Glycine max LOC100790574, glutamate-1-semialdehyde 2,1-aminomutase

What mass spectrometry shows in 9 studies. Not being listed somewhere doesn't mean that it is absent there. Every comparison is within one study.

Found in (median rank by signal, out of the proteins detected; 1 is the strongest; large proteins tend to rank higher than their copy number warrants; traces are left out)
* leaf (Glycine max with Tetranychus urticae)	rank 200 of 840 (1 study)
* root	rank 530 of 5500 (1 study)
* leaf	rank 450 of 1800 (4 studies, 170 to 820)
* alternative protein food	rank 830 of 4300 (1 study)
* radicle	rank 830 of 3100 (1 study)
* miso (microbial community with Glycine max)	rank 680 of 1200 (1 study)
* seed	rank 2200 of 3500 (1 study)